UIMC1 BRCA1-A complex subunit RAP80 in Homo sapiens [Q96RL1] (entries 1 to 176 of 353)

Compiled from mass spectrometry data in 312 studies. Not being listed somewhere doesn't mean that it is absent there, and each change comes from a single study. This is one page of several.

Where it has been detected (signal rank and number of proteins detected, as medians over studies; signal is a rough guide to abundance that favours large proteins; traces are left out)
  tumor pericytes  rank 62 of 5600 (1 study)
  RCC4 cells  rank 420 of 6300 (1 study)
  patient-derived glioblastoma cells  rank 840 of 4100 (1 study)
  iPSC-derived macrophages  rank 1800 of 9100 (1 study)
  testis  rank 1500 of 5700 (1 study)
  KBM-7 cells  rank 1800 of 7500 (1 study)
  OCI-AML2 cells  rank 1500 of 4400 (1 study)
  SEM cells  rank 2100 of 8100 (1 study)
  Caco-2 cells  rank 1900 of 5800 (2 studies, 1000 to 2700)
  RC-K8 cells  rank 2300 of 7800 (1 study)
  JJN-3 cells  rank 2500 of 8400 (1 study)
  pericytes (Homo sapiens with Severe acute respiratory syndrome coronavirus 2)  rank 2200 of 6500 (1 study)
  embryoid bodies  rank 2400 of 7200 (1 study)
  A549 cells (Homo sapiens with Influenza A virus)  rank 2600 of 8800 (2 studies, 2100 to 3200)
  CD34+ hematopoietic stem/progenitor cells  rank 2400 of 7000 (1 study)
  NALM-6 cells  rank 2600 of 8100 (1 study)
  bone marrow plasma cells  rank 1800 of 3900 (1 study)
  pericytes (Homo sapiens with Human immunodeficiency virus 1 with Severe acute respiratory syndrome coronavirus 2)  rank 2400 of 6500 (1 study)
  JeKo-1 cells  rank 2300 of 5500 (1 study)
  LM2 cells  rank 2600 of 7400 (1 study)
  KYSE-270 cells  rank 2900 of 8300 (1 study)
  peripheral blood leukocytes  rank 2000 of 4100 (1 study)
  cancer cell lines  rank 2700 of 7300 (1 study)
  SUM159PT cells  rank 2700 of 6800 (2 studies, 2400 to 3100)
  MDA-MB-468 cells  rank 3100 of 8800 (2 studies, 2300 to 3900)
  cultured breast cell line  rank 2800 of 6900 (1 study)
  luminal progenitor cells  rank 2600 of 5800 (1 study)
  293T cells (Homo sapiens with Severe acute respiratory syndrome coronavirus 2)  rank 3000 of 7600 (1 study)
  293T cells  rank 3000 of 7600 (1 study)
  BeWo b30 cells  rank 2200 of 4000 (1 study)
  NCI-H929 cells  rank 3200 of 8500 (1 study)
  Huh7 cells (Homo sapiens with Severe acute respiratory syndrome coronavirus 2)  rank 2600 of 5900 (2 studies, 2300 to 3000)
  HEK293T cells  rank 3000 of 7400 (14 studies, middle half 2200 to 4100)
  MOLT-4 cells  rank 2500 of 5000 (1 study)
  MM.1S cells  rank 2800 of 6200 (4 studies, 2400 to 3600)
  memory T cells  rank 2700 of 5500 (1 study)
  tonsil  rank 2600 of 5000 (1 study)
  MD55A3 cells  rank 3200 of 7700 (1 study)
  A549-ACE2 cells (Homo sapiens with Severe acute respiratory syndrome coronavirus 2)  rank 2800 of 6000 (2 studies, 2100 to 3600)
  pericytes  rank 3000 of 6500 (1 study)
  LNCaP AI cells  rank 3000 of 6700 (1 study)
  PANC-1 cells  rank 3400 of 8200 (2 studies, 2200 to 4500)
  SW480 and SW620 cells  rank 2200 of 3700 (1 study)
  RKO cells  rank 3200 of 7300 (3 studies, 2200 to 4400)
  Caco-2 cells (Homo sapiens with Severe acute respiratory syndrome coronavirus 2)  rank 3000 of 6100 (2 studies, 2700 to 3200)
  Merkel cell carcinoma xenograft tumor (Homo sapiens with Mus musculus)  rank 3900 of 11000 (1 study)
  LS180 cells  rank 3900 of 11000 (1 study)
  GP2d cells  rank 3000 of 6200 (1 study)
  BLM cells  rank 3300 of 7700 (1 study)
  regulatory T cells  rank 2100 of 3100 (1 study)
  naive T cells  rank 2800 of 5400 (1 study)
  SW620 cells  rank 3300 of 7200 (2 studies, 2400 to 4100)
  acute myeloid leukemia cells  rank 2500 of 4300 (1 study)
  A549-ACE2 cells  rank 3000 of 6000 (2 studies, 2300 to 3700)
  1321N1 cells  rank 4100 of 11000 (1 study)
  U1 cells (Homo sapiens with Human immunodeficiency virus 1)  rank 3100 of 6400 (1 study)
  iPSC-derived microglia  rank 3200 of 6500 (1 study)
  glioblastoma cells  rank 3400 of 7200 (1 study)
  ARPE-19 cells  rank 3600 of 8300 (1 study)
  U937 cells  rank 3300 of 6800 (2 studies, 3300 to 3400)
  K562 cells  rank 3500 of 7400 (12 studies, middle half 3200 to 4500)
  peripheral blood mononuclear cells  rank 3100 of 6100 (4 studies, 2300 to 4500)
  VCaP cells  rank 3400 of 7100 (1 study)
  cerebral organoids  rank 3200 of 6100 (1 study)
  cholangiocytes  rank 3500 of 7500 (1 study)
  SW1990 cells  rank 3400 of 7000 (1 study)
  TIG-3 cells  rank 3400 of 6700 (1 study)
  MDA-MB-231 cells  rank 3400 of 6600 (11 studies, middle half 2500 to 4500)
  MIA PaCa-2 cells  rank 3400 of 6500 (4 studies, 2100 to 4700)
  A375 cells  rank 3600 of 7400 (4 studies, 2400 to 5300)
  embryonic stem cells  rank 3700 of 8000 (4 studies, 3500 to 4400)
  HEK293T cells (Homo sapiens with Severe acute respiratory syndrome coronavirus 2)  rank 3000 of 5200 (1 study)
  LNCaP cells  rank 2900 of 4900 (2 studies, 1700 to 4100)
  D283 Med cells  rank 4100 of 9600 (1 study)
  iPSC-derived cardiomyocytes  rank 3900 of 8600 (2 studies, 2700 to 5200)
  Hs 578T cells  rank 3100 of 5500 (1 study)
  T-ALL cells  rank 3700 of 7500 (1 study)
  SK-MEL-28 cells  rank 4500 of 11000 (1 study)
  A549 cells  rank 3600 of 6900 (13 studies, middle half 3400 to 4500)
  KCNR cells  rank 4000 of 8700 (1 study)
  THP-1 cells  rank 3300 of 5900 (3 studies, 2500 to 3800)
  SK-MEL-2 cells  rank 3900 of 8000 (1 study)
  peripheral blood leukemia cells  rank 3300 of 5800 (1 study)
  HFFF-TERT fibroblasts (Homo sapiens with human cytomegalovirus)  rank 3700 of 7300 (1 study)
  SNU-C5 cells (Homo sapiens with Escherichia coli)  rank 4200 of 9100 (1 study)
  lymphoma cell lines  rank 4200 of 9100 (1 study)
  Kasumi-1 cells  rank 2800 of 4200 (1 study)
  SNU-C5 cells  rank 3900 of 8000 (1 study)
  SK-MEL-147 cells  rank 3900 of 8000 (1 study)
  U2OS cells  rank 3900 of 7500 (6 studies, 2400 to 6200)
  HMC3 cells  rank 4000 of 8100 (2 studies, 3200 to 4800)
  HUVEC-CS cells  rank 3400 of 5900 (1 study)
  Calu-3 cells  rank 3800 of 7400 (2 studies, 2700 to 5000)
  BT-549 cells  rank 3800 of 7200 (2 studies, 3200 to 4400)
  HCT116 cells  rank 3900 of 7600 (6 studies, 3700 to 4700)
  1BR3-hTERT cells  rank 3900 of 7400 (1 study)
  OVCAR-8 cells  rank 3700 of 6600 (1 study)
  tumor  rank 3600 of 6200 (1 study)
  CD4+CCR6+ T cells  rank 3200 of 5000 (1 study)
  MAST109 cells  rank 4300 of 8700 (1 study)
  HT-1080 cells  rank 4200 of 8500 (2 studies, 4100 to 4400)
  A549-hACE2 cells (Homo sapiens with Severe acute respiratory syndrome coronavirus 2)  rank 3800 of 6700 (1 study)
  SaOS-2 cells  rank 3900 of 7000 (1 study)
  KMS-34 cells  rank 3200 of 4700 (1 study)
  foreskin fibroblasts  rank 4000 of 7200 (1 study)
  22Rv1 cells  rank 4000 of 7300 (1 study)
  KM12 cells  rank 3500 of 5500 (2 studies, 2300 to 4700)
  KM12L4a cells  rank 3600 of 5600 (1 study)
  Jurkat cells  rank 4000 of 7100 (10 studies, middle half 2900 to 4800)
  PLB-985 cells  rank 3700 of 5900 (1 study)
  SH-SY5Y cells  rank 4500 of 8700 (7 studies, 4000 to 6600)
  fibroblasts (Homo sapiens with Murine respirovirus)  rank 4100 of 7300 (1 study)
  HEK293 cells  rank 4100 of 7200 (12 studies, middle half 3000 to 4400)
  lentoid bodies  rank 4500 of 8700 (1 study)
  DKFZ-BT66 cells  rank 3600 of 5700 (1 study)
  HEK293 Flp-In cells  rank 4400 of 8400 (1 study)
  Mast97 cells  rank 4500 of 8700 (1 study)
  DAOY cells  rank 4000 of 7000 (1 study)
  Huh7 cells  rank 4200 of 7500 (6 studies, 2400 to 6200)
  HMy2.C1R cells  rank 4200 of 7700 (1 study)
  induced pluripotent stem cells  rank 4300 of 8000 (7 studies, 2500 to 6100)
  colon organoids  rank 4000 of 6800 (1 study)
  A549-hACE2 cells  rank 4000 of 6700 (1 study)
  T-REx-293 cells  rank 4600 of 8900 (1 study)
  GAMG cells  rank 4100 of 7000 (2 studies, 4000 to 4200)
  AsPC-1 cells  rank 4000 of 6700 (1 study)
  fibroblasts  rank 4100 of 7000 (2 studies)
  PSN1 cells  rank 4600 of 8900 (1 study)
  RS4;11 cells  rank 3700 of 5800 (1 study)
  peripheral blood AML blasts  rank 3700 of 5500 (1 study)
  AMO-1 cells  rank 3600 of 5300 (1 study)
  HepG2 cells  rank 4300 of 7500 (10 studies, middle half 3300 to 4500)
  neural progenitor cells  rank 4000 of 6700 (2 studies, 3600 to 4500)
  fibroblasts (Homo sapiens with human cytomegalovirus)  rank 4000 of 6600 (1 study)
  kidney tubular epithelial cells  rank 4800 of 9200 (1 study)
  NCI-H2030 cells  rank 4400 of 7900 (1 study)
  DKFZ-BT40 cells  rank 3700 of 5600 (1 study)
  SKOV3-IP1 cells  rank 4000 of 6300 (1 study)
  MCF-7 cells  rank 4400 of 7600 (12 studies, middle half 3700 to 4500)
  H460 cells  rank 4100 of 6500 (1 study)
  N/TERT-1 keratinocytes  rank 4200 of 6900 (1 study)
  fibroblasts (Homo sapiens with Human betaherpesvirus 5)  rank 4200 of 6900 (1 study)
  SIG-M5 cells  rank 3900 of 5800 (1 study)
  HPAC cells  rank 4000 of 6100 (1 study)
  hTERT RPE-1 cells  rank 4300 of 7100 (1 study)
  OCI-Ly1 cells  rank 4500 of 7900 (1 study)
  hESC-derived organoids  rank 4300 of 7200 (1 study)
  A549-ACE2 cells (Homo sapiens with Severe acute respiratory syndrome-related coronavirus)  rank 3800 of 5700 (1 study)
  Ramos cells  rank 4200 of 6700 (2 studies, 3900 to 4400)
  SU.86.86 cells  rank 4500 of 7900 (1 study)
  EBC-1 cells  rank 4300 of 7100 (1 study)
  prostate cancer organoids  rank 4300 of 7100 (1 study)
  neurons  rank 3900 of 5800 (1 study)
  SK-N-BE(2) cells  rank 4500 of 7600 (1 study)
  LS174T cells  rank 4000 of 6000 (1 study)
  HaCaT cells  rank 4700 of 8400 (1 study)
  cervical squamous cell carcinoma cells  rank 4200 of 6300 (1 study)
  iPSC-derived neural cells  rank 4800 of 8300 (1 study)
  double-positive cells  rank 4000 of 5800 (1 study)
  LPS141 cells  rank 4300 of 6600 (1 study)
  breast  rank 4000 of 5900 (1 study)
  LP-1 cells  rank 4800 of 8100 (1 study)
  telencephalic organoids  rank 4100 of 5900 (1 study)
  choroid plexus organoids  rank 4200 of 6300 (1 study)
  mobilized peripheral blood CD34+ cells  rank 4900 of 8300 (1 study)
  T24 cells  rank 4700 of 7700 (2 studies, 3000 to 6400)
  CD4+ T cells  rank 4700 of 7700 (2 studies, 4300 to 5200)
  HAP1 cells  rank 4800 of 7900 (4 studies, 3900 to 5600)
  U-87 MG cells  rank 4800 of 7900 (2 studies, 4600 to 4900)
  HFFF-TERT fibroblasts (Homo sapiens with Human betaherpesvirus 5)  rank 4800 of 7800 (1 study)
  cultured cancer cells  rank 4900 of 8300 (1 study)
  A549 cells (Homo sapiens with Simian adenovirus Y25 with Severe acute respiratory syndrome coronavirus 2)  rank 4300 of 6400 (1 study)
  MOLM-13 cells  rank 4400 of 6600 (2 studies, 2600 to 6200)
  iPSC-derived retinal pigment epithelium  rank 4700 of 7600 (1 study)
  OV81.2 cells  rank 4600 of 7200 (1 study)
  HUVEC  rank 4900 of 7900 (2 studies, 3300 to 6400)